Title: psmc5 – 26S proteasome regulatory subunit 8 in Danio rerio

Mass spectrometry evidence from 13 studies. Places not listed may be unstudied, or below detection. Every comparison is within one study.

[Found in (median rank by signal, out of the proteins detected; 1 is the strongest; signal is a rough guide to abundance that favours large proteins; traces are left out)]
sperm	no. 160 of 4700 (1 study)
PAC2 cells	no. 320 of 6400 (1 study)
ventricle	no. 570 of 5000 (1 study)
atrium	no. 600 of 5300 (1 study)
larva	no. 320 of 1300 (1 study)
testis	no. 300 of 1100 (1 study)
liver	no. 670 of 5200 (1 study)
embryo	no. 520 of 2700 (2 studies, 440 to 610)
endothelial cells	no. 450 of 2000 (1 study)
larval trunk	no. 1000 of 5700 (1 study)
gastrointestinal tract	no. 610 of 1700 (1 study)
eye	no. 790 of 2700 (1 study)

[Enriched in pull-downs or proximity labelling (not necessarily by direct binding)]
BONCAT (DBCO-agarose click) pull-downs from whole zebrafish larvae | AHA-labeled (4 mM, 48 h) vs unlabeled control | 3.5x (n=3)
BONCAT (DBCO-agarose click) pull-downs from whole zebrafish larvae | AHA-labeled (12 h, day) vs unlabeled control | quantified only in AHA day (n=3)